# IGKV3-20 Immunoglobulin kappa variable 3-20 in Homo sapiens [P01619]

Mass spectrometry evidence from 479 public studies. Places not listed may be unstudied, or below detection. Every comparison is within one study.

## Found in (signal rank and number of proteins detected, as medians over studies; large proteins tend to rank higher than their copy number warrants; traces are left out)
meninges	rank 26 of 3100 (1 study)
drain fluid	rank 18 of 1500 (1 study)
skull bone marrow	rank 35 of 4300 (1 study)
tear fluid	rank 36 of 2100 (8 studies, middle half 26 to 140)
carotid atherosclerotic plaque	rank 59 of 4400 (1 study)
dermal interstitial fluid	rank 32 of 1300 (1 study)
seroma fluid	rank 13 of 210 (1 study)
bronchoalveolar lavage fluid	rank 39 of 1800 (5 studies, 25 to 300)
blood plasma (Homo sapiens with Severe acute respiratory syndrome coronavirus 2)	rank 19 of 290 (1 study)
urine	rank 33 of 700 (14 studies, middle half 24 to 47)
olfactory mucosa	rank 72 of 3300 (1 study)
bronchoalveolar lavage fluid (Homo sapiens with Severe acute respiratory syndrome coronavirus 2)	rank 35 of 720 (1 study)
gingival crevicular fluid (Homo sapiens with microbial community)	rank 65 of 2500 (1 study)
follicular fluid	rank 34 of 590 (2 studies, 31 to 38)
mural thrombus	rank 74 of 1700 (1 study)
gastric tumor stroma	rank 71 of 1500 (1 study)
feces	rank 45 of 610 (1 study)
amniotic fluid	rank 76 of 1700 (2 studies, 21 to 130)
articular cartilage	rank 120 of 3800 (2 studies, 100 to 140)
vertebra bone marrow	rank 150 of 5400 (1 study)
abdominal aorta	rank 52 of 600 (1 study)
nasal secretions	rank 81 of 1400 (1 study)
aqueous humor	rank 63 of 740 (6 studies, 38 to 120)
blood serum	rank 41 of 310 (34 studies, middle half 22 to 48)
blood plasma	rank 42 of 320 (75 studies, middle half 27 to 54)
lung adenocarcinoma	rank 160 of 4800 (2 studies, 39 to 290)
medulloblastoma tumor	rank 220 of 8300 (1 study)
bile	rank 120 of 2000 (2 studies, 100 to 130)
liver metastasis	rank 220 of 7000 (1 study)
skull	rank 170 of 4200 (2 studies, 13 to 320)
pelvis	rank 200 of 5400 (1 study)
synovial fluid	rank 48 of 310 (3 studies, 23 to 49)
melanoma tumor	rank 140 of 2700 (1 study)
femoral artery	rank 170 of 3600 (1 study)
saliva (microbial community with Homo sapiens)	rank 96 of 1100 (1 study)
blood	rank 93 of 950 (3 studies, 65 to 820)
ovary	rank 150 of 2300 (1 study)
ocular surface	rank 120 of 1600 (1 study)
urinary bladder	rank 210 of 4600 (1 study)
thyroid gland	rank 210 of 4100 (2 studies, 110 to 300)
colon submucosa/wall	rank 180 of 3000 (1 study)
gastric tumor tissue immune cells	rank 140 of 1600 (1 study)
cerebrospinal fluid	rank 92 of 720 (31 studies, middle half 56 to 150)
thoracic aorta	rank 290 of 6800 (1 study)
saliva	rank 82 of 530 (14 studies, middle half 49 to 100)
tear fluid and conjunctival cells	rank 120 of 1100 (1 study)
subcutaneous adipose tissue	rank 230 of 3900 (2 studies, 210 to 260)
tumor interstitial fluid	rank 180 of 2200 (1 study)
vertebral bone marrow	rank 110 of 760 (1 study)
wound fluid	rank 110 of 750 (1 study)
surgical drain fluid	rank 180 of 1700 (1 study)
colon goblet cells	rank 360 of 6800 (1 study)
gingival crevicular fluid	rank 130 of 880 (1 study)
kidney stone	rank 88 of 400 (1 study)
cerebrospinal fluid (Homo sapiens with Streptococcus pneumoniae)	rank 58 of 160 (1 study)
gastric tumor tissue	rank 180 of 1500 (1 study)
rectal cancer	rank 300 of 4000 (1 study)
stool	rank 95 of 370 (1 study)
adrenal gland	rank 370 of 5600 (2 studies, 280 to 460)
lung tumor	rank 360 of 4700 (5 studies, 80 to 2700)
feces (microbial community with Homo sapiens)	rank 210 of 1600 (2 studies, 89 to 330)
sonicate fluid	rank 280 of 2700 (1 study)
colorectal adenoma	rank 400 of 5200 (2 studies, 260 to 530)
sputum	rank 180 of 960 (5 studies, 52 to 260)
lymph node	rank 260 of 2000 (1 study)
oral squamous cell carcinoma	rank 400 of 4600 (1 study)
cord blood plasma	rank 74 of 150 (1 study)
vertebra	rank 460 of 5700 (1 study)
metastatic pancreatic ductal adenocarcinoma tumor	rank 530 of 7000 (1 study)
vitreous humor	rank 150 of 550 (2 studies, 130 to 170)
tonsil	rank 390 of 3600 (2 studies, 350 to 430)
mammary gland	rank 200 of 950 (1 study)
visceral adipose tissue	rank 320 of 2300 (1 study)
exhaled breath condensate	rank 110 of 270 (1 study)
colon	rank 460 of 4300 (6 studies, 59 to 2600)
appendix	rank 310 of 2000 (1 study)
uterine fluid	rank 340 of 2400 (1 study)
myocardium	rank 380 of 2800 (1 study)
placenta	rank 290 of 1600 (3 studies, 240 to 830)
melanoma	rank 560 of 6100 (2 studies, 140 to 990)
temporal artery	rank 490 of 4200 (1 study)
bile duct	rank 410 of 2800 (2 studies, 200 to 620)
glomeruli	rank 490 of 3800 (2 studies, 120 to 860)
epithelium overlying fibroblastic foci	rank 400 of 2500 (1 study)
head and neck squamous cell carcinoma tumor	rank 760 of 9200 (1 study)
right atrial appendage	rank 520 of 3900 (1 study)
infrarenal aorta	rank 410 of 2300 (1 study)
breast tumor	rank 480 of 2900 (7 studies, 250 to 1700)
lymph	rank 140 of 250 (1 study)
colorectal tumor	rank 640 of 5100 (4 studies, 400 to 1200)
occipital artery	rank 590 of 4200 (1 study)
right ventricle myocardium	rank 470 of 2600 (1 study)
inner limiting membrane	rank 240 of 670 (1 study)
semen	rank 390 of 1800 (1 study)
exhaled breath condensate (Homo sapiens with Mycobacterium tuberculosis)	rank 150 of 240 (1 study)
thyroid	rank 420 of 1900 (3 studies, 330 to 570)
skin	rank 470 of 2400 (12 studies, middle half 250 to 760)
high-grade glioma	rank 560 of 3500 (2 studies, 340 to 780)
distal colon	rank 400 of 1600 (1 study)
fibroblastic foci	rank 520 of 2700 (1 study)
upper respiratory tract swabs (Homo sapiens with Severe acute respiratory syndrome coronavirus 2)	rank 360 of 1200 (1 study)
lung	rank 580 of 3100 (9 studies, middle half 310 to 720)
proximal colon	rank 410 of 1600 (1 study)
prostate	rank 540 of 2500 (4 studies, 130 to 1000)
dental pulp	rank 320 of 870 (1 study)
red blood cells	rank 290 of 700 (2 studies)
pancreatic tumor stroma	rank 490 of 1900 (1 study)
ovarian tumor	rank 960 of 7300 (3 studies, 530 to 1500)
breast	rank 540 of 2300 (4 studies, 380 to 750)
heart	rank 750 of 4200 (3 studies, 510 to 1200)
intestine	rank 590 of 2600 (1 study)
epiretinal membrane	rank 440 of 1200 (1 study)
pancreatic tumor	rank 970 of 5100 (4 studies, 250 to 2500)
left ventricle myocardium	rank 740 of 2700 (2 studies, 500 to 970)
cervix	rank 300 of 460 (1 study)
skeletal muscle	rank 810 of 3100 (8 studies, middle half 750 to 1300)
thrombus	rank 520 of 1200 (1 study)
medulloblastoma	rank 1300 of 7700 (2 studies, 210 to 2400)
seminal vesicle	rank 640 of 1800 (1 study)
pelvis bone marrow	rank 1100 of 5500 (1 study)
liver	rank 1000 of 4700 (13 studies, middle half 820 to 1300)
pancreatic stroma	rank 680 of 2000 (1 study)
soleus muscle	rank 1200 of 5800 (1 study)
colon mucosa	rank 1100 of 4600 (2 studies, 810 to 1300)
coronary artery	rank 480 of 880 (1 study)
lung airway cells	rank 640 of 1500 (1 study)
honeycomb cyst airway	rank 990 of 3500 (1 study)
left ventricle	rank 1200 of 5300 (4 studies, 640 to 2200)
alveoli	rank 630 of 1400 (1 study)
anus	rank 860 of 2600 (1 study)
spleen	rank 970 of 3200 (1 study)
glioblastoma	rank 710 of 1800 (3 studies, 520 to 1500)
pancreatic neuroendocrine neoplasm	rank 1400 of 7000 (1 study)
glomerulus	rank 710 of 1700 (2 studies, 310 to 1100)
esophageal epithelium	rank 880 of 2500 (1 study)
aortic valve	rank 1100 of 3800 (1 study)
type 1 skeletal muscle fibers	rank 790 of 1900 (1 study)
kidney	rank 850 of 2100 (5 studies, 360 to 2300)
brain	rank 1300 of 5100 (3 studies, 760 to 1400)
exocrine pancreas	rank 1600 of 6700 (1 study)
skeletal muscle fibers	rank 920 of 2300 (6 studies, 330 to 1600)
substantia nigra	rank 1500 of 5000 (2 studies, 1300 to 1700)
terminal ileum	rank 840 of 1500 (1 study)
left atrial appendage	rank 1000 of 2200 (1 study)
ovarian carcinoma	rank 1500 of 4400 (1 study)
cerebral cortex	rank 1700 of 5500 (2 studies, 980 to 2400)
frontal cortex	rank 1800 of 5500 (2 studies, 1300 to 2200)
brainstem	rank 1500 of 4000 (1 study)
small airway	rank 1300 of 2600 (1 study)
pancreas	rank 2000 of 6200 (3 studies, 1100 to 2500)
muscle-tendon tissue	rank 1400 of 3000 (1 study)
Burkitt lymphoma tumor	rank 1800 of 4900 (1 study)
dental plaque (microbial community with Homo sapiens)	rank 1300 of 2500 (1 study)
anterior lens capsule	rank 2000 of 5500 (1 study)
heart left ventricle	rank 2000 of 5500 (3 studies, 1900 to 3800)
type 2 skeletal muscle fibers	rank 1200 of 1900 (1 study)
platelets	rank 1400 of 2600 (4 studies, 950 to 2400)
kidney tubulointerstitium	rank 2300 of 6800 (1 study)
olfactory bulb	rank 1600 of 3300 (1 study)
exocrine pancreas parenchyma	rank 1400 of 2500 (1 study)
pancreatic islets	rank 2500 of 6900 (1 study)
ascending colon	rank 1500 of 2300 (1 study)
right atrium	rank 2300 of 5200 (1 study)
synovial membrane	rank 2700 of 7000 (1 study)
tumor	rank 2600 of 6200 (1 study)
interventricular septum	rank 2500 of 5400 (1 study)
glioblastoma tumor	rank 1900 of 3100 (1 study)
nasal mucosa	rank 2200 of 4000 (1 study)
white matter	rank 2600 of 5200 (2 studies, 1400 to 3800)
neutrophils	rank 2000 of 2900 (1 study)
naive T cells	rank 2800 of 5400 (1 study)
perirhinal cortex	rank 2600 of 4900 (1 study)
CD34+ bone marrow cells	rank 2400 of 4100 (1 study)
CA1 region of hippocampus	rank 3000 of 5300 (1 study)
memory T cells	rank 3000 of 5500 (1 study)
endometrium	rank 2600 of 4000 (1 study)
prefrontal cortex	rank 4000 of 8500 (1 study)
hippocampus	rank 3200 of 5300 (1 study)
kidney cortex	rank 4100 of 6200 (1 study)

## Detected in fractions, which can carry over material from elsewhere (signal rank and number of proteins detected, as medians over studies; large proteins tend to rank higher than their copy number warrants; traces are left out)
urine, light chain extract	rank 10 of 160 (1 study)
blood serum, extracellular vesicles (Homo sapiens with Mycobacterium tuberculosis)	rank 18 of 390 (1 study)
blood serum, extracellular vesicles	rank 30 of 580 (2 studies, 18 to 41)
bone marrow, extracellular vesicles	rank 38 of 950 (1 study)
musculoskeletal amyloidoma, Congo red-positive regions	rank 21 of 260 (1 study)
ascites, soluble fraction	rank 28 of 380 (1 study)
blood plasma, extracellular vesicles	rank 43 of 780 (14 studies, middle half 19 to 64)
urine, extracellular vesicles	rank 63 of 1300 (8 studies, middle half 56 to 140)
kidney machine perfusate, depleted of abundant proteins	rank 52 of 600 (1 study)
ascites, extracellular vesicles	rank 100 of 1600 (2 studies, 70 to 130)
blood plasma, perchloric acid-soluble fraction	rank 71 of 660 (1 study)
cerebrospinal fluid, extracellular vesicles	rank 100 of 1300 (1 study)
blood serum, pH 3 detergent phase fraction	rank 34 of 140 (1 study)
lung, insoluble fraction	rank 120 of 1400 (1 study)
cerebrospinal fluid, bead-enriched fraction	rank 130 of 1500 (1 study)
saliva, extracellular vesicles	rank 94 of 660 (3 studies, 14 to 120)
wound fluid, peptide fraction (<30 kDa filtrate)	rank 110 of 840 (1 study)
blood serum, pH 7 aqueous phase fraction	rank 50 of 170 (1 study)
pericardial fluid, depleted of abundant proteins	rank 75 of 380 (1 study)
blood plasma, depleted of abundant proteins	rank 140 of 930 (16 studies, middle half 89 to 200)
aorta, anion exchange late peak	rank 160 of 1200 (1 study)
CD138+ myeloma plasma cells, cell surface	rank 120 of 510 (1 study)
blood serum, depleted of abundant proteins	rank 120 of 500 (6 studies, 36 to 130)
aorta, whole extract	rank 180 of 1200 (1 study)
bronchoalveolar lavage fluid, depleted of abundant proteins	rank 140 of 720 (1 study)
wastewater, soluble fraction (Homo sapiens with Sus scrofa with Gallus gallus with Bos taurus with Rattus norvegicus with Mus musculus)	rank 140 of 620 (1 study)
placenta, culture medium	rank 130 of 490 (1 study)
lung, extracellular vesicles	rank 250 of 1800 (1 study)
aorta, anion exchange early peak	rank 230 of 1200 (1 study)
breast adipose tissue, extracellular vesicles	rank 330 of 2300 (1 study)
aorta, heparin cation exchange peak	rank 320 of 1900 (1 study)
amniotic fluid, extracellular vesicles	rank 440 of 3400 (3 studies, 56 to 820)
lung, soluble fraction	rank 490 of 2300 (1 study)
liver, microsomes	rank 700 of 3800 (1 study)
liver, low-speed pellet	rank 740 of 3600 (1 study)
angular gyrus, sarkosyl-insoluble fraction	rank 2200 of 7500 (1 study)

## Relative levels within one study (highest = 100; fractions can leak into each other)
white adipose tissue 100, stromal vascular fraction 20, adipocytes 8
fractions of blood plasma: whole 100, extracellular vesicles 66, depleted of abundant proteins 1
gastric tumor stroma 100, gastric tumor tissue immune cells 40, gastric tumor tissue 24

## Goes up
extracellular vesicles isolated from human amniotic fluid; term vs second trimester gestation: 2.1-fold (n=6)
ascending colon biopsies from pediatric patients; ulcerative colitis affected area vs control: 3-fold (n=30)
colon mucosa from surgical resections of humans; inflamed Crohn's disease vs non-IBD control: 4-fold (n=8)
pan-cytokeratin-positive keratinocytes laser-microdissected from FFPE skin biopsies of people; toxic epidermal necrolysis vs healthy skin: 3.2-fold (n=5)
esophageal biopsies from humans; Barrett's esophagus vs normal esophagus: 5.8-fold (n=5)
left ventricular myocardium of adult women; non-peripartum cardiomyopathy vs healthy donors: 2-fold (n=4)
infrarenal abdominal aorta tissue from human adults; aneurysm tissue without thrombus vs control aorta: 2.9-fold (n=5)
intestinal biopsies (ileum or colon) from newly diagnosed, treatment-naive patients and healthy controls; Crohn's disease vs healthy control: 2.1-fold (n=67)
liver tissue of adults; autoimmune hepatitis vs metabolic dysfunction-associated steatotic liver disease: 1.6-fold (n=15)
insoluble ECM fraction of human lung tissue; idiopathic pulmonary fibrosis vs non-ILD control: 2.9-fold (n=5)
urine of adult people; CKD stage 3 vs healthy controls: 2.8-fold (n=6)
urine of adult people; CKD stage 5 vs healthy controls: 3.3-fold (n=6)
urine of adult people; CKD stage 5 vs CKD stage 1: 2.7-fold (n=9)
urine of people in living kidney transplantation; recipients 4 weeks after transplantation vs donors before transplantation: 4.9-fold (n=23)
urine of people in living kidney transplantation; recipients 1 year after transplantation vs donors before transplantation: 6.4-fold (n=4)
tissue-engineered human veins; reconditioning with whole blood vs decellularized: 6.9-fold (n=15)

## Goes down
adrenal gland tissue from children; adrenocortical tumour vs normal adrenal tissue: 1.6-fold (n=32)
amniotic fluid supernatant from human fetal pregnancies; myelomeningocele vs healthy fetuses: 2.4-fold (n=18)
large extracellular vesicles isolated from blood plasma of healthy adults; 7 days storage vs immediate processing, citrate tube: 3.8-fold (n=3)
human blood serum; multiple myeloma vs healthy control: 2.1-fold (n=5)
colon tissue of patients with metastatic colorectal cancer; primary colorectal carcinoma vs normal adjacent mucosa: 4.2-fold (n=4)
colon tissue from colorectal cancer patients; colorectal cancer tumor vs adjacent normal tissue: 2.1-fold (n=45)
skin tape strips from adults with moderate-to-severe atopic dermatitis, abrocitinib arm; abrocitinib 4 weeks vs before treatment, lesional skin: 2.4-fold (n=11)

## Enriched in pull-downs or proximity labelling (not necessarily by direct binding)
pooled human plasma affinity-enriched on Strep-Tactin resin with a tagged bait; streptolysin O pull-down vs GFP pull-down: 7.1-fold (n=3, technical repeats)
pooled human plasma affinity-enriched on Strep-Tactin resin with a tagged bait; streptolysin O pull-down vs GFP pull-down, 10% plasma: quantified only in SLO 10% (n=3, technical repeats)
pooled human plasma affinity-enriched on Strep-Tactin resin with a tagged bait; streptolysin O pull-down vs GFP pull-down, 50% plasma: quantified only in SLO 50% (n=3, technical repeats)
Strep-Tactin pull-downs from pooled human blood plasma; streptolysin O pull-down vs GFP alone, undiluted plasma: 7.2-fold (n=3, technical repeats)
Strep-Tactin pull-downs from pooled human blood plasma; C5a peptidase pull-down vs GFP alone, undiluted plasma: 12-fold (n=3, technical repeats)
Strep-Tactin pull-downs from pooled human blood plasma; streptolysin O pull-down vs GFP alone, plasma diluted to 50%: 4.6-fold (n=3, technical repeats)
Strep-Tactin pull-downs from pooled human blood plasma; C5a peptidase pull-down vs GFP alone, plasma diluted to 50%: 15-fold (n=3, technical repeats)

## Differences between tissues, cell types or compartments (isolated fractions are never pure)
Homo sapiens; primary adipocytes vs stromal vascular fraction: 2.5-fold lower (n=7)
Homo sapiens ascites; EV-rich SEC fraction vs bulk protein SEC fraction: 6.2-fold lower (n=12)
Homo sapiens blood plasma; extracellular vesicles vs neat plasma: 2.2-fold higher (n=2, technical repeats)
Homo sapiens blood serum; polymeric IgA1 fraction vs monomeric IgA1 fraction: 9.4-fold lower (n=9)
archival FFPE triple-negative breast cancer tissue, laser-microdissected cellular neighborhoods; immune-enriched vs tumor-enriched cellular neighborhood: 4-fold higher (n=4)
Homo sapiens; tumor cell regions vs cancer-associated fibroblast regions: 4.3-fold lower (n=3)
Homo sapiens; stroma vs tumor epithelium: 4.9-fold higher (n=15)
Homo sapiens; red blood cells vs dermal interstitial fluid: 130-fold lower (n=5)
Homo sapiens; whole adipose tissue vs stromal vascular fraction: 5.2-fold higher (n=7)